Title: Compounds identified in whole crickets (Gryllidae)

Whole edible crickets were extracted with ethanol and analysed by reverse-phase liquid chromatography with tandem mass spectrometry in positive ion mode. Compounds were named by matching fragment spectra to reference libraries. In insects, tryptophan is broken down through the kynurenine pathway, which also supplies eye and body pigments.

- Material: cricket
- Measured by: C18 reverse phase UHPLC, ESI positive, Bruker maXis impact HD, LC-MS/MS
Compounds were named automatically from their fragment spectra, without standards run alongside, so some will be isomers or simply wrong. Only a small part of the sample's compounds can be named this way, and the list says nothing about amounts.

- CAR 2:0
- Histidine
- Kynurenic acid
- Kynurenine
- Phenylalanine
- Tryptophan
- Tyrosine
- Xanthurenic acid

Kynurenine, kynurenic acid and xanthurenic acid are all tryptophan breakdown products of the kynurenine pathway, and xanthurenic acid in particular is common in insects. Acetylcarnitine (CAR 2:0) is the acetyl ester of carnitine, which carries acyl groups across mitochondrial membranes.